## PF3D7_0526700, Uncharacterized protein, Plasmodium falciparum [Q8I3J8]

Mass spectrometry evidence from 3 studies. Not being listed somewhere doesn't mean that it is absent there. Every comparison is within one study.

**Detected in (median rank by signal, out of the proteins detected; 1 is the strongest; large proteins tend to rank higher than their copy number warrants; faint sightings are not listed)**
* asexual blood stage (Plasmodium falciparum with Homo sapiens)	no. 1600 of 5900 (1 study)
* cultured cells	no. 1700 of 3500 (1 study)
* gametocytes	no. 2600 of 4300 (1 study)

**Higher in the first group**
* Plasmodium falciparum gametocytes in cultured human red blood cells | GD1 knockout vs wild type, day 5 | 1.5-fold (n=5)